## A0A804N6L9 – Alpha-galactosidase in Zea mays

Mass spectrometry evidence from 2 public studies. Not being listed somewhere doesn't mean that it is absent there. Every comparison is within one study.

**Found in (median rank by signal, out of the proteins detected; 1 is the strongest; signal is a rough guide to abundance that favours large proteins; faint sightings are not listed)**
leaf  #490 of 1200 (1 study)
root  #540 of 1000 (2 studies, 400 to 690)

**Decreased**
leaves of popcorn maize seedlings of the osmotic-tolerant inbred line 1824-2 | PEG osmotic stress vs control in tolerant line | 2.1x (n=3)
leaves of popcorn maize seedlings of the osmotic-sensitive inbred line 1877-3 | PEG osmotic stress vs control in sensitive line | 2.7x (n=3)